Ranbp10 (ran-binding protein 10), Cavia porcellus

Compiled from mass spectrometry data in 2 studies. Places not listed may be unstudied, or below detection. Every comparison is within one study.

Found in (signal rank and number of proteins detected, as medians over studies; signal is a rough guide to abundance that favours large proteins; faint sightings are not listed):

- choroid  no. 4500 of 6700 (1 study)

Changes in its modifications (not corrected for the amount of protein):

- S365 phosphorylation (XP_003472196.2): left ventricle free wall of guinea pig hearts | aortic constriction plus isoproterenol heart failure vs sham control | 1.4x lower (n=4)
- S365 phosphorylation (XP_003472196.2): left ventricle free wall of guinea pig hearts | SB p38 inhibitor treatment vs no inhibitor, both in aortic constriction plus isoproterenol heart failure | 1.6x higher (n=4)